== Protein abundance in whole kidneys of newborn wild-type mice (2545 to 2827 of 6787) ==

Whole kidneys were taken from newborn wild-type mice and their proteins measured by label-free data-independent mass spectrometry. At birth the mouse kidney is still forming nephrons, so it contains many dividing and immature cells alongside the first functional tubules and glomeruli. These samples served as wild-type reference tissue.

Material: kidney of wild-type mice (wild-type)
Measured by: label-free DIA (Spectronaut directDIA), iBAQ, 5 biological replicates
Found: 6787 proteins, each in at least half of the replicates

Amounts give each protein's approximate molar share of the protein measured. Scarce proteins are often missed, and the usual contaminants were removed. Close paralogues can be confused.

2545. BAR/IMD domain-containing adapter protein 2-like 2 (Baiap2l2) [Q80Y61] — 29 ppm
2546. Ras GTPase-activating-like protein IQGAP2 (Iqgap2) [Q3UQ44] — 29 ppm
2547. Thiamine pyrophosphokinase 1 (Tpk1) [Q9R0M5] — 29 ppm
2548. Cap-specific mRNA (nucleoside-2'-O-)-methyltransferase 1 (Cmtr1) [Q9DBC3] — 29 ppm
2549. DNA ligase (Lig3) [Q3UC82] — 29 ppm
2550. Membrane-bound acylglycerophosphatidylinositol O-acyltransferase MBOAT7 (Mboat7) [Q8CHK3] — 29 ppm
2551. Ubiquitin-like modifier-activating enzyme 5 (Uba5) [Q8VE47] — 29 ppm
2552. DNA primase large subunit (Prim2) [P33610] — 29 ppm
2553. Interferon-induced 35 kDa protein homolog (Ifi35) [Q9D8C4] — 29 ppm
2554. Guanine nucleotide-binding protein-like 3 (Gnl3) [Q8CI11] — 29 ppm
2555. NHL repeat-containing protein 2 (Nhlrc2) [Q8BZW8] — 29 ppm
2556. TBC1 domain family member 15 (Tbc1d15) [Q9CXF4] — 29 ppm
2557. COMM domain-containing protein 2 (Commd2) [Q8BXC6] — 29 ppm
2558. Myelin protein zero-like protein 1 (Mpzl1) [Q3TEW6] — 29 ppm
2559. ADP-ribosylation factor GTPase-activating protein 1 (Arfgap1) [Q9EPJ9] — 29 ppm
2560. Prostaglandin E synthase 3 (Ptges3) [Q9R0Q7] — 29 ppm
2561. RNA binding protein fox-1 homolog 2 (Rbfox2) [Q8BP71] — 29 ppm
2562. TBC1 domain family member 9B (Tbc1d9b) [Q5SVR0] — 29 ppm
2563. Solute carrier family 2, facilitated glucose transporter member 2 (Slc2a2) [P14246] — 29 ppm
2564. Uncharacterized protein KIAA2013 (Kiaa2013) [Q91X21] — 29 ppm
2565. WASH complex subunit 5 (Washc5) [Q8C2E7] — 29 ppm
2566. Stearoyl-CoA desaturase 2 (Scd2) [P13011] — 29 ppm
2567. Ladinin-1 (Lad1) [P57016] — 29 ppm
2568. Set1/Ash2 histone methyltransferase complex subunit ASH2 (Ash2l) [Q91X20] — 29 ppm
2569. NADH dehydrogenase [ubiquinone] 1 alpha subcomplex assembly factor 4 (Ndufaf4) [Q9D1H6] — 29 ppm
2570. COMM domain-containing protein 9 (Commd9) [Q8K2Q0] — 29 ppm
2571. Rho guanine nucleotide exchange factor 12 (Arhgef12) [Q8R4H2] — 29 ppm
2572. Isochorismatase domain-containing protein 2A (Isoc2a) [P85094] — 29 ppm
2573. Nuclear pore complex protein Nup85 (Nup85) [Q8R480] — 29 ppm
2574. MAPK regulated corepressor interacting protein 2 (Mcrip2) [Q9CQB2] — 29 ppm
2575. Peptidyl-prolyl cis-trans isomerase FKBP11 (Fkbp11) [Q9D1M7] — 29 ppm
2576. Apolipoprotein B-100 (Apob) [E9Q414] — 29 ppm
2577. Trafficking protein particle complex subunit 5 (Trappc5) [Q9CQA1] — 29 ppm
2578. CTD small phosphatase-like protein 2 (Ctdspl2) [Q8BG15] — 29 ppm
2579. Glycogen debranching enzyme (Agl) [F8VPN4] — 29 ppm
2580. Pre-B-cell leukemia transcription factor-interacting protein 1 (Pbxip1) [Q3TVI8] — 29 ppm
2581. Ribosome biogenesis protein BRX1 homolog (Brix1) [Q9DCA5] — 29 ppm
2582. Lymphokine-activated killer T-cell-originated protein kinase (Pbk) [Q9JJ78] — 29 ppm
2583. SAFB-like transcription modulator (Sltm) [Q8CH25] — 29 ppm
2584. 3-oxoacyl-[acyl-carrier-protein] reductase (Cbr4) [Q91VT4] — 29 ppm
2585. Large ribosomal subunit protein bL9m (Mrpl9) [Q99N94] — 29 ppm
2586. F-BAR domain only protein 2 (Fcho2) [Q3UQN2] — 29 ppm
2587. WD repeat-containing protein 48 (Wdr48) [Q8BH57] — 29 ppm
2588. Acyl-coenzyme A thioesterase 9, mitochondrial (Acot9) [Q9R0X4] — 28 ppm
2589. RNA helicase (Dhx16) [G3X8X0] — 28 ppm
2590. Mannose-1-phosphate guanylyltransferase regulatory subunit alpha (Gmppa) [Q922H4] — 28 ppm
2591. Adaptin ear-binding coat-associated protein 1 (Necap1) [Q9CR95] — 28 ppm
2592. Protein FAM98A (Fam98a) [Q3TJZ6] — 28 ppm
2593. Signal recognition particle receptor subunit alpha (Srpra) [Q9DBG7] — 28 ppm
2594. Dynein axonemal assembly factor 5 (Dnaaf5) [B9EJR8] — 28 ppm
2595. AP-3 complex subunit sigma-1 (Ap3s1) [Q9DCR2] — 28 ppm
2596. Prenylcysteine oxidase 1-like (Pcyox1l) [Q8C7K6] — 28 ppm
2597. Large ribosomal subunit protein bL27m (Mrpl27) [Q99N92] — 28 ppm
2598. Trans-L-3-hydroxyproline dehydratase (L3hypdh) [Q9CXA2] — 28 ppm
2599. 1-phosphatidylinositol 4,5-bisphosphate phosphodiesterase beta-1 (Plcb1) [Q9Z1B3] — 28 ppm
2600. Protein DPCD (Dpcd) [Q8BPA8] — 28 ppm
2601. Delta(24)-sterol reductase (Dhcr24) [Q8VCH6] — 28 ppm
2602. Small ribosomal subunit protein uS9m (Mrps9) [Q9D7N3] — 28 ppm
2603. LYR motif-containing protein 2 (Lyrm2) [Q8R033] — 28 ppm
2604. Vesicle transport protein GOT1B (Golt1b) [Q9CR60] — 28 ppm
2605. Zinc finger CCHC domain-containing protein 3 (Zcchc3) [Q8BPK2] — 28 ppm
2606. WW domain-binding protein 11 (Wbp11) [Q923D5] — 28 ppm
2607. DNA repair protein complementing XP-C cells homolog (Xpc) [P51612] — 28 ppm
2608. Gamma-secretase subunit APH-1A (Aph1a) [Q8BVF7] — 28 ppm
2609. Leucyl-cystinyl aminopeptidase (Lnpep) [Q8C129] — 28 ppm
2610. Luc7-like protein 3 (Luc7l3) [Q5SUF2] — 28 ppm
2611. Serine/threonine-protein kinase Nek6 (Nek6) [Q9ES70] — 28 ppm
2612. Protein transport protein Sec16A (Sec16a) [E9QAT4] — 28 ppm
2613. Cytosolic iron-sulfur assembly component 2A (Ciao2a) [Q9DCL2] — 28 ppm
2614. DNA topoisomerase 3-beta-1 (Top3b) [Q9Z321] — 28 ppm
2615. Large ribosomal subunit protein uL23m (Mrpl23) [O35972] — 28 ppm
2616. DNA-directed RNA polymerase II subunit RPB3 (Polr2c) [P97760] — 28 ppm
2617. Palmitoyl-protein thioesterase 1 (Ppt1) [O88531] — 28 ppm
2618. Putative lipid scramblase CLPTM1 (Clptm1) [Q8VBZ3] — 28 ppm
2619. U3 small nucleolar RNA-associated protein 18 homolog (Utp18) [Q5SSI6] — 28 ppm
2620. Small ribosomal subunit protein mS33 (Mrps33) [Q9D2R8] — 28 ppm
2621. ATPase family, AAA domain containing 2B (Atad2b) [E9Q166] — 28 ppm
2622. Induced myeloid leukemia cell differentiation protein Mcl-1 homolog (Mcl1) [P97287] — 28 ppm
2623. Ras-related protein Rab-5B (Rab5b) [P61021] — 28 ppm
2624. Small ribosomal subunit protein mS25 (Mrps25) [Q9D125] — 28 ppm
2625. Cell cycle control protein 50A (Tmem30a) [Q8VEK0] — 28 ppm
2626. Dihydroxyacetone phosphate acyltransferase (Gnpat) [P98192] — 28 ppm
2627. Mannosyl-oligosaccharide 1,2-alpha-mannosidase IB (Man1a2) [P39098] — 28 ppm
2628. Serine/threonine-protein phosphatase 6 regulatory subunit 1 (Ppp6r1) [Q7TSI3] — 28 ppm
2629. Arf-GAP with Rho-GAP domain, ANK repeat and PH domain-containing protein 1 (Arap1) [Q4LDD4] — 28 ppm
2630. C-Jun-amino-terminal kinase-interacting protein 4 (Spag9) [Q58A65] — 28 ppm
2631. Cellular retinoic acid-binding protein 2 (Crabp2) [P22935] — 28 ppm
2632. Signal recognition particle 14 kDa protein (Srp14) [P16254] — 28 ppm
2633. AT-rich interactive domain-containing protein 1B (Arid1b) [E9Q4N7] — 28 ppm
2634. Syntaxin-binding protein 1 (Stxbp1) [O08599] — 28 ppm
2635. Filamin-binding LIM protein 1 (Fblim1) [Q71FD7] — 28 ppm
2636. Ubiquitin-conjugating enzyme E2 R2 (Ube2r2) [Q6ZWZ2] — 27 ppm
2637. eEF1A lysine and N-terminal methyltransferase (Mettl13) [Q91YR5] — 27 ppm
2638. Peripheral plasma membrane protein CASK (Cask) [O70589] — 27 ppm
2639. Anaphase-promoting complex subunit 2 (Anapc2) [Q8BZQ7] — 27 ppm
2640. BAR/IMD domain-containing adapter protein 2-like 1 (Baiap2l1) [Q9DBJ3] — 27 ppm
2641. KN motif and ankyrin repeat domain-containing protein 4 (Kank4) [Q6P9J5] — 27 ppm
2642. Conserved oligomeric Golgi complex subunit 5 (Cog5) [Q8C0L8] — 27 ppm
2643. Sorting nexin-17 (Snx17) [Q8BVL3] — 27 ppm
2644. Estradiol 17-beta-dehydrogenase 2 (Hsd17b2) [P51658] — 27 ppm
2645. STE20-like serine/threonine-protein kinase (Slk) [O54988] — 27 ppm
2646. Zinc finger CCCH domain-containing protein 15 (Zc3h15) [Q3TIV5] — 27 ppm
2647. FUN14 domain-containing protein 1 (Fundc1) [Q9DB70] — 27 ppm
2648. UV excision repair protein RAD23 homolog A (Rad23a) [P54726] — 27 ppm
2649. Tyrosine-protein phosphatase non-receptor type 23 (Ptpn23) [Q6PB44] — 27 ppm
2650. CD9 antigen (Cd9) [P40240] — 27 ppm
2651. Ubiquitin-related modifier 1 (Urm1) [Q9D2P4] — 27 ppm
2652. CCR4-NOT transcription complex subunit 8 (Cnot8) [Q9D8X5] — 27 ppm
2653. NADPH-dependent 3-demethoxyubiquinone 3-hydroxylase, mitochondrial (Coq7) [P97478] — 27 ppm
2654. Hemicentin-1 (Hmcn1) [D3YXG0] — 27 ppm
2655. Nuclear pore complex protein Nup54 (Nup54) [Q8BTS4] — 27 ppm
2656. Rabankyrin-5 (Ankfy1) [Q810B6] — 27 ppm
2657. FMR1-interacting protein NUFIP2 (Nufip2) [Q5F2E7] — 27 ppm
2658. Protein LTV1 homolog (Ltv1) [Q6NSQ7] — 27 ppm
2659. Staufen double-stranded RNA binding protein 1 (Stau1) [A2A5S3] — 27 ppm
2660. Small ribosomal subunit protein uS2m (Mrps2) [Q924T2] — 27 ppm
2661. Malonyl-CoA decarboxylase, mitochondrial (Mlycd) [Q99J39] — 27 ppm
2662. Catechol O-methyltransferase domain-containing protein 1 (Comtd1) [Q8BIG7] — 27 ppm
2663. Target of EGR1 protein 1 (Toe1) [Q9D2E2] — 27 ppm
2664. Treacle ribosome biogenesis factor 1 (Tcof1) [H3BL37] — 27 ppm
2665. Golgi-specific brefeldin A-resistance guanine nucleotide exchange factor 1 (Gbf1) [Q6DFZ1] — 27 ppm
2666. UAP56-interacting factor (Fyttd1) [Q91Z49] — 27 ppm
2667. Nucleolar complex protein 4 homolog (Noc4l) [Q8BHY2] — 27 ppm
2668. Growth hormone-inducible transmembrane protein (Ghitm) [Q91VC9] — 27 ppm
2669. Protein O-GlcNAcase (Oga) [Q9EQQ9] — 27 ppm
2670. CST complex subunit STN1 (Stn1) [Q8K2X3] — 27 ppm
2671. M-phase phosphoprotein 6 (Mphosph6) [Q9D1Q1] — 27 ppm
2672. DNA repair protein XRCC1 (Xrcc1) [Q60596] — 27 ppm
2673. WD repeat domain phosphoinositide-interacting protein 2 (Wipi2) [Q80W47] — 27 ppm
2674. Glypican-1 (Gpc1) [Q9QZF2] — 27 ppm
2675. Guanine nucleotide-binding protein-like 1 (Gnl1) [P36916] — 27 ppm
2676. Nectin-2 (Nectin2) [P32507] — 27 ppm
2677. Rho-related GTP-binding protein RhoG (Rhog) [P84096] — 27 ppm
2678. Translocation protein SEC63 homolog (Sec63) [Q8VHE0] — 27 ppm
2679. Serine/threonine-protein kinase Nek7 (Nek7) [Q9ES74] — 27 ppm
2680. Upstream-binding protein 1 (Ubp1) [Q811S7] — 27 ppm
2681. RNA-binding protein NOB1 (Nob1) [Q8BW10] — 27 ppm
2682. Acyl-CoA (8-3)-desaturase (Fads1) [Q920L1] — 27 ppm
2683. Chaperone Ric-8B (Ric8b) [Q80XE1] — 27 ppm
2684. Dickkopf-related protein 3 (Dkk3) [Q9QUN9] — 27 ppm
2685. Nitric oxide synthase-interacting protein (Nosip) [Q9D6T0] — 27 ppm
2686. Glycosaminoglycan xylosylkinase (Fam20b) [Q8VCS3] — 27 ppm
2687. Glutathione S-transferase theta-2 (Gstt2) [Q61133] — 27 ppm
2688. Nucleoporin p58/p45 (Nup58) [Q8R332] — 27 ppm
2689. Cyclin-dependent kinase 9 (Cdk9) [Q99J95] — 27 ppm
2690. Vacuolar protein sorting-associated protein 11 homolog (Vps11) [Q91W86] — 27 ppm
2691. Telomeric repeat-binding factor 2-interacting protein 1 (Terf2ip) [Q91VL8] — 27 ppm
2692. Receptor-interacting serine/threonine-protein kinase 3 (Ripk3) [Q9QZL0] — 26 ppm
2693. Disintegrin and metalloproteinase domain-containing protein 10 (Adam10) [O35598] — 26 ppm
2694. DDRGK domain-containing protein 1 (Ddrgk1) [Q80WW9] — 26 ppm
2695. Unconventional myosin-Id (Myo1d) [Q5SYD0] — 26 ppm
2696. Conserved oligomeric Golgi complex subunit 1 (Cog1) [Q9Z160] — 26 ppm
2697. Phospholysine phosphohistidine inorganic pyrophosphate phosphatase (Lhpp) [Q9D7I5] — 26 ppm
2698. GDP-mannose 4,6 dehydratase (Gmds) [Q8K0C9] — 26 ppm
2699. Translocon-associated protein subunit gamma (Ssr3) [Q9DCF9] — 26 ppm
2700. Protein flightless-1 homolog (Flii) [Q9JJ28] — 26 ppm
2701. Interferon-induced transmembrane protein 2 (Ifitm2) [Q99J93] — 26 ppm
2702. Heparan-alpha-glucosaminide N-acetyltransferase (Hgsnat) [Q3UDW8] — 26 ppm
2703. Ribonuclease H2 subunit A (Rnaseh2a) [Q9CWY8] — 26 ppm
2704. Serine/threonine-protein phosphatase 4 regulatory subunit 3B (Ppp4r3b) [Q922R5] — 26 ppm
2705. Protein phosphatase 1G (Ppm1g) [Q61074] — 26 ppm
2706. Tyrosine-protein phosphatase non-receptor type 1 (Ptpn1) [P35821] — 26 ppm
2707. Cullin-7 (Cul7) [Q8VE73] — 26 ppm
2708. Ribosomal RNA processing protein 1 homolog A (Rrp1) [P56183] — 26 ppm
2709. Carboxypeptidase Q (Cpq) [Q9WVJ3] — 26 ppm
2710. Solute carrier family 25 member 45 (Slc25a45) [Q8CFJ7] — 26 ppm
2711. DDB1- and CUL4-associated factor 11 (Dcaf11) [Q91VU6] — 26 ppm
2712. Ceramide synthase 2 (Cers2) [Q924Z4] — 26 ppm
2713. Type 2 phosphatidylinositol 4,5-bisphosphate 4-phosphatase (Pip4p2) [Q9CZX7] — 26 ppm
2714. REST corepressor 3 (Rcor3) [A0A0A6YXM5] — 26 ppm
2715. Vacuolar protein sorting-associated protein 33A (Vps33a) [Q9D2N9] — 26 ppm
2716. Cytochrome b (Mt-Cyb) [P00158] — 26 ppm
2717. Rootletin (Crocc) [Q8CJ40] — 26 ppm
2718. Bone marrow stromal antigen 2 (Bst2) [Q8R2Q8] — 26 ppm
2719. Torsin-1B (Tor1b) [Q9ER41] — 26 ppm
2720. Tyrosine-protein phosphatase non-receptor type 9 (Ptpn9) [O35239] — 26 ppm
2721. RAC-beta serine/threonine-protein kinase (Akt2) [Q60823] — 26 ppm
2722. Metastasis associated 3 (Mta3) [Q3UII8] — 26 ppm
2723. DnaJ homolog subfamily B member 6 (Dnajb6) [O54946] — 26 ppm
2724. Tryptophan--tRNA ligase, mitochondrial (Wars2) [Q9CYK1] — 26 ppm
2725. S-adenosylhomocysteine hydrolase-like protein 1 (Ahcyl1) [Q80SW1] — 26 ppm
2726. Anaphase-promoting complex subunit 4 (Anapc4) [Q91W96] — 26 ppm
2727. Exosome complex component MTR3 (Exosc6) [Q8BTW3] — 26 ppm
2728. Swi5-dependent recombination DNA repair protein 1 homolog (Sfr1) [Q8BP27] — 26 ppm
2729. SEC14 domain and spectrin repeat-containing protein 1 (Sestd1) [Q80UK0] — 26 ppm
2730. Proteasome assembly chaperone 2 (Psmg2) [Q9EST4] — 26 ppm
2731. Mitochondrial S-adenosylmethionine carrier protein (Slc25a26) [Q5U680] — 26 ppm
2732. Transcriptional activator protein Pur-alpha (Pura) [P42669] — 25 ppm
2733. ATP-dependent zinc metalloprotease YME1L1 (Yme1l1) [O88967] — 25 ppm
2734. Protein phosphatase 4, regulatory subunit 2 (Ppp4r2) [A0A0R4J0U2] — 25 ppm
2735. Biogenesis of lysosome-related organelles complex 1 subunit 5 (Bloc1s5) [Q8R015] — 25 ppm
2736. Prolyl 3-hydroxylase 2 (P3h2) [Q8CG71] — 25 ppm
2737. Mitogen-activated protein kinase kinase kinase kinase 4 (Map4k4) [A0A0A6YWR8] — 25 ppm
2738. Ribosomal biogenesis protein LAS1L (Las1l) [A2BE28] — 25 ppm
2739. Rho GTPase-activating protein 5 (Arhgap5) [P97393] — 25 ppm
2740. Double-strand break repair protein MRE11 (Mre11) [Q61216] — 25 ppm
2741. Prolyl 3-hydroxylase 3 (P3h3) [Q8CG70] — 25 ppm
2742. LEM domain-containing protein 2 (Lemd2) [Q6DVA0] — 25 ppm
2743. tRNA (guanine(37)-N(1))-methyltransferase (Trmt5) [Q9D0C4] — 25 ppm
2744. DNA-directed RNA polymerase II subunit RPB4 (Polr2d) [Q9D7M8] — 25 ppm
2745. Sequestosome-1 (Sqstm1) [Q64337] — 25 ppm
2746. Charged multivesicular body protein 2a (Chmp2a) [Q9DB34] — 25 ppm
2747. Cullin-4A (Cul4a) [Q3TCH7] — 25 ppm
2748. U3 small nucleolar ribonucleoprotein protein IMP3 (Imp3) [Q921Y2] — 25 ppm
2749. Endosialin (Cd248) [Q91V98] — 25 ppm
2750. Src substrate cortactin (Cttn) [Q60598] — 25 ppm
2751. Protein PALS1 (Pals1) [Q9JLB2] — 25 ppm
2752. sn-1-specific diacylglycerol lipase ABHD11 (Abhd11) [Q8K4F5] — 25 ppm
2753. Cytochrome P450 2J6 (Cyp2j6) [O54750] — 25 ppm
2754. GTP-binding protein REM 1 (Rem1) [O35929] — 25 ppm
2755. Cyclic GMP-AMP phosphodiesterase SMPDL3A (Smpdl3a) [P70158] — 25 ppm
2756. Neuropilin-1 (Nrp1) [P97333] — 25 ppm
2757. Glucose 1,6-bisphosphate synthase (Pgm2l1) [Q8CAA7] — 25 ppm
2758. Mothers against decapentaplegic homolog 5 (Smad5) [P97454] — 25 ppm
2759. Erythrocyte membrane protein band 4.1 like 1 (Epb41l1) [A2AUK8] — 25 ppm
2760. Probable ATP-dependent RNA helicase DDX27 (Ddx27) [Q921N6] — 25 ppm
2761. Protein-L-isoaspartate O-methyltransferase domain-containing protein 1 (Pcmtd1) [P59913] — 25 ppm
2762. Jupiter microtubule associated homolog 1 (Jpt1) [P97825] — 25 ppm
2763. Pre-rRNA-processing protein TSR1 homolog (Tsr1) [Q5SWD9] — 25 ppm
2764. WD repeat-containing protein 43 (Wdr43) [Q6ZQL4] — 25 ppm
2765. Dimethyladenosine transferase (Dimt1) [Q9D0D4] — 25 ppm
2766. StAR-related lipid transfer protein 5 (Stard5) [Q9EPQ7] — 25 ppm
2767. Nucleoporin Nup37 (Nup37) [Q9CWU9] — 25 ppm
2768. Integrator complex subunit 6 (Ints6) [Q6PCM2] — 25 ppm
2769. RNA polymerase II-associated protein 3 (Rpap3) [Q9D706] — 25 ppm
2770. mRNA-decapping enzyme 1A (Dcp1a) [Q91YD3] — 25 ppm
2771. oxoglutarate dehydrogenase (succinyl-transferring) (Ogdhl) [B2RXT3] — 25 ppm
2772. GRB10-interacting GYF protein 2 (Gigyf2) [Q6Y7W8] — 25 ppm
2773. Lysosomal alpha-mannosidase (Man2b1) [O09159] — 25 ppm
2774. Uroporphyrinogen-III synthase (Uros) [P51163] — 25 ppm
2775. Gem-associated protein 8 (Gemin8) [Q8BHE1] — 25 ppm
2776. Saccharopine dehydrogenase-like oxidoreductase (Sccpdh) [Q8R127] — 25 ppm
2777. Peptidyl-prolyl cis-trans isomerase FKBP7 (Fkbp7) [O54998] — 25 ppm
2778. Splicing factor U2AF 35 kDa subunit (U2af1) [Q9D883] — 25 ppm
2779. Adenosine deaminase (Ada) [P03958] — 25 ppm
2780. Cohesin subunit SA-2 (Stag2) [O35638] — 25 ppm
2781. Rho GTPase-activating protein 17 (Arhgap17) [Q3UIA2] — 25 ppm
2782. tRNA-dihydrouridine(47) synthase (Dus3l) [A0A0R4IZY9] — 25 ppm
2783. 5-formyltetrahydrofolate cyclo-ligase (Mthfs) [Q9D110] — 25 ppm
2784. Calcium/calmodulin-dependent protein kinase type 1 (Camk1) [Q91YS8] — 25 ppm
2785. UMP-CMP kinase 2, mitochondrial (Cmpk2) [Q3U5Q7] — 25 ppm
2786. Toll-interacting protein (Tollip) [Q9QZ06] — 25 ppm
2787. Remodeling and spacing factor 1 (Rsf1) [E9PWW9] — 25 ppm
2788. Peroxisomal biogenesis factor 3 (Pex3) [Q9QXY9] — 25 ppm
2789. Paralemmin A kinase anchor protein (Pakap) [F7AA26] — 25 ppm
2790. Nischarin (Nisch) [Q80TM9] — 25 ppm
2791. Mitochondrial antiviral-signaling protein (Mavs) [Q8VCF0] — 24 ppm
2792. Probable aminopeptidase NPEPL1 (Npepl1) [Q6NSR8] — 24 ppm
2793. Zinc finger RNA-binding protein (Zfr) [O88532] — 24 ppm
2794. Protein phosphatase 1 regulatory subunit 21 (Ppp1r21) [Q3TDD9] — 24 ppm
2795. Alpha-N-acetylglucosaminidase (Naglu) [O88325] — 24 ppm
2796. Beta-mannosidase (Manba) [A0A0R4J092] — 24 ppm
2797. Exosome complex component RRP41 (Exosc4) [Q921I9] — 24 ppm
2798. Striatin (Strn) [O55106] — 24 ppm
2799. Methionine synthase (Mtr) [A6H5Y3] — 24 ppm
2800. ATP-binding cassette sub-family F member 3 (Abcf3) [Q8K268] — 24 ppm
2801. Peroxisomal carnitine O-octanoyltransferase (Crot) [Q9DC50] — 24 ppm
2802. AP2-associated protein kinase 1 (Aak1) [Q3UHJ0] — 24 ppm
2803. Lipid droplet-associated hydrolase (Ldah) [Q8BVA5] — 24 ppm
2804. U3 small nucleolar RNA-associated protein 15 homolog (Utp15) [Q8C7V3] — 24 ppm
2805. Large ribosomal subunit protein uL30-like 1 (Rpl7l1) [Q9D8M4] — 24 ppm
2806. Beta-hexosaminidase subunit alpha (Hexa) [P29416] — 24 ppm
2807. IKBKB interacting protein (Ikbip) [E9QMH7] — 24 ppm
2808. E3 ubiquitin-protein ligase (Hectd1) [F8WIE5] — 24 ppm
2809. Amino acid transporter (Slc1a5) [Q9ESU7] — 24 ppm
2810. Elongin-A (Eloa) [Q8CB77] — 24 ppm
2811. Vacuole membrane protein 1 (Vmp1) [Q99KU0] — 24 ppm
2812. Protein wntless homolog (Wls) [Q6DID7] — 24 ppm
2813. Nuclear pore complex protein Nup214 (Nup214) [Q80U93] — 24 ppm
2814. Zinc finger FYVE domain-containing protein 16 (Zfyve16) [Q80U44] — 24 ppm
2815. Tyrosine-protein phosphatase non-receptor type 13 (Ptpn13) [G5E8B1] — 24 ppm
2816. Death domain-containing membrane protein NRADD (Nradd) [Q8CJ26] — 24 ppm
2817. ER membrane protein complex subunit 3 (Emc3) [Q99KI3] — 24 ppm
2818. Golgi SNAP receptor complex member 1 (Gosr1) [O88630] — 24 ppm
2819. Nucleoside diphosphate kinase homolog 7 (Nme7) [Q9QXL8] — 24 ppm
2820. Death domain-containing protein CRADD (Cradd) [O88843] — 24 ppm
2821. YLP motif containing 1 (Ylpm1) [D3YWX2] — 24 ppm
2822. Polypeptide N-acetylgalactosaminyltransferase 1 (Galnt1) [O08912] — 24 ppm
2823. COMM domain-containing protein 7 (Commd7) [Q8BG94] — 24 ppm
2824. Sphingomyelin phosphodiesterase 4 (Smpd4) [Q6ZPR5] — 24 ppm
2825. Transmembrane protein 201 (Tmem201) [A2A8U2] — 24 ppm
2826. Numb-like protein (Numbl) [O08919] — 24 ppm
2827. Extracellular superoxide dismutase [Cu-Zn] (Sod3) [O09164] — 24 ppm